# NCU04463 (Non-repetitive nucleoporin), Neurospora crassa

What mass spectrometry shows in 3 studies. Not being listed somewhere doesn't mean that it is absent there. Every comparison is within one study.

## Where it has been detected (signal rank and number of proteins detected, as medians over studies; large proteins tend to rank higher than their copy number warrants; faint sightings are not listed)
conidia: rank 150 of 3600 (1 study)
mycelium: rank 410 of 3600 (1 study)
cultured cells: rank 680 of 3200 (2 studies, 630 to 720)